ser-3 – G_PROTEIN_RECEP_F1_2 domain-containing protein, Caenorhabditis elegans

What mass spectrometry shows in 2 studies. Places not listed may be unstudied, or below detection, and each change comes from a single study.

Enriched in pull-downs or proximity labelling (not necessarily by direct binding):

SUTU-7::TurboID pull-down vs rab-3 promoter TurboID control pull-down [streptavidin pull-downs from whole-worm lysates of Caenorhabditis elegans]: 7.2× (n=3)
SUTU-7::TurboID pull-down vs SEC-61.B TurboID control [streptavidin pull-downs of biotinylated proteins from whole L4/young adult Caenorhabditis elegans MP3 strain]: quantified only in SUTU-7 bait (n=3)
SUTU-7::TurboID pull-down in maco-1 mutant vs SEC-61.B TurboID control [streptavidin pull-downs of biotinylated proteins from whole L4/young adult Caenorhabditis elegans MP3 strain]: quantified only in SUTU-7 in maco-1 mutant (n=3)